Title: Metabolites identified in rat cecal contents by reversed-phase LC-MS/MS

Cecal contents were collected from laboratory rats at one colony site as part of a genome-wide study of how host genes shape the gut microbiome, its metabolome and behaviour. The cecum is a fermentation chamber where gut bacteria break down dietary plant compounds and modify host bile acids. Compounds were detected by reversed-phase liquid chromatography with tandem mass spectrometry in positive ion mode and named by matching fragment spectra to libraries.

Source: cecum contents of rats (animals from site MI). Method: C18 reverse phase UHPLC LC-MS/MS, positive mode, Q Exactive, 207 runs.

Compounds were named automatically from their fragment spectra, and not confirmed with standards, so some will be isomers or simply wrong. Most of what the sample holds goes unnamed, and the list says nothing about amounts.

compound,runs seen in
Enterolactone,206/207
Lithocholic acid,203/207
Equol,201/207
Pantothenic acid,201/207
Glycerophosphocholine,181/207
Lumichrome,170/207
Glutamic acid,150/207
Diferuloylputrescine,140/207
N1-Acetylspermidine,113/207
Arginine,91/207
Histidine,62/207
Thymine,58/207
O-Desmethylangolensin,50/207
Spermidine,47/207
Riboflavin,43/207
12-Ketolithocholic acid,27/207
Glycoursodeoxycholic acid,24/207
Citrulline,22/207
Tyrosyl-proline,15/207
"N,N'-Diacetylcadaverine",12/207
Tyrosine,12/207

Many of the identifications are products of bacterial metabolism of plant-based chow: enterolactone comes from dietary lignans, while equol and O-desmethylangolensin come from soy isoflavones such as daidzein. Lithocholic acid and 12-ketolithocholic acid are secondary bile acids made when gut bacteria remove the 7-hydroxyl group from primary bile acids. The plant-derived compound diferuloylputrescine most likely comes from the diet, not from the rat itself.